Title: Arabidopsis thaliana SRK2B, Serine/threonine-protein kinase SRK2B [Q9C958]

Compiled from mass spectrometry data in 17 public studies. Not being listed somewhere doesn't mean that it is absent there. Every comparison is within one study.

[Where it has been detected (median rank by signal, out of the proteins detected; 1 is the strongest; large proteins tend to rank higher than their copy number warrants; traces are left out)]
- seed	#680 of 4600 (2 studies, 680 to 690)
- dry seed	#1200 of 2800 (1 study)
- cell suspension culture	#1600 of 4800 (1 study)
- leaf	#1600 of 4300 (1 study)
- shoot	#2300 of 4500 (2 studies, 1500 to 3200)
- leaf epidermis	#2100 of 3700 (1 study)
- root	#2600 of 5400 (2 studies, 810 to 4400)
- whole plant	#3700 of 8500 (2 studies, 1900 to 5600)
- seedling	#3600 of 6100 (5 studies, 880 to 4300)

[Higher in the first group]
- carbon starvation vs control with carbon, in atg5 knockout, in Arabidopsis thaliana plants: 1.8x (n=4)

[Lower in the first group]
- YFP-AFP2 overexpression vs dwa1 dwa2 double mutant, both in dwa1 dwa2 background, in dry seeds of Arabidopsis thaliana: 1.9x (n=3)
- 150 mM NaCl for 2 days vs untreated, in Col-0, in seedlings of Arabidopsis thaliana Col-0: 1.9x (n=3)
- carbon starvation vs control with carbon, in Arabidopsis thaliana Col-0 plants: 1.6x (n=4)

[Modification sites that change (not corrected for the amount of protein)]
- S154 phosphorylation (Q9C958): phosphate vs phosphate-starved, in Arabidopsis thaliana suspension cell cultures: 12x higher (n=4)